## Transmembrane emp24 domain-containing protein bai (bai), Drosophila melanogaster

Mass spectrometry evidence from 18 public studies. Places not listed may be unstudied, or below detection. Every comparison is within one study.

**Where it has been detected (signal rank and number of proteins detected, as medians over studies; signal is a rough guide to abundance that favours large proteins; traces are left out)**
male accessory gland  rank 120 of 1500 (1 study)
prepupa  rank 520 of 6900 (1 study)
larva  rank 750 of 5100 (2 studies, 620 to 880)
S2R+ cells  rank 820 of 4200 (1 study)
flight muscle  rank 680 of 2200 (1 study)
testis  rank 1100 of 5700 (1 study)
midgut  rank 800 of 1900 (2 studies, 700 to 890)
whole body  rank 1100 of 3100 (3 studies, 930 to 1300)
head  rank 1500 of 4600 (4 studies, 380 to 1800)

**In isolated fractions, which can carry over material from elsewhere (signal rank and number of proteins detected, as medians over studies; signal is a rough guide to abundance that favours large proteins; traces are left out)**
L2-4 cells, membranes  rank 210 of 3900 (1 study)
L2-4 cells, final pellet  rank 190 of 3300 (1 study)
L2-4 cells, soluble nuclear extract  rank 220 of 3800 (1 study)
S2 cells, lipid droplets  rank 270 of 4100 (1 study)
L2-4 cells, chromatin  rank 320 of 3400 (1 study)
L2-4 cells, cytoplasm  rank 450 of 3300 (1 study)
Kc167 cells, nucleus  rank 560 of 3600 (1 study)

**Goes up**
germ-free vs conventionally reared [whole Drosophila melanogaster flies]: 1.8× (n=3)

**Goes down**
P. entomophila infection (16 h) vs uninfected [dissected guts of adult female Drosophila melanogaster]: 1.5× (n=5)
Fl(2)d knockdown vs lacZ control knockdown [Drosophila S2R+ cells]: 1.5× (n=4)